**SERPING1 – Plasma protease C1 inhibitor, Oryctolagus cuniculus**

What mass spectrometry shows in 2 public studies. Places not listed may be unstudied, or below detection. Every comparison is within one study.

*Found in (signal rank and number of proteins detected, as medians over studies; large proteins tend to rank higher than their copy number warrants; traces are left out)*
heart left ventricle | no. 1200 of 4300 (1 study)

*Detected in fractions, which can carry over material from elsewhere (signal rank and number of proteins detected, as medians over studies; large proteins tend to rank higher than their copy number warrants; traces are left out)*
blood serum, depleted of abundant proteins | no. 53 of 310 (1 study)
blood serum, depleted of abundant proteins (Oryctolagus cuniculus with Schistosoma japonicum) | no. 57 of 280 (1 study)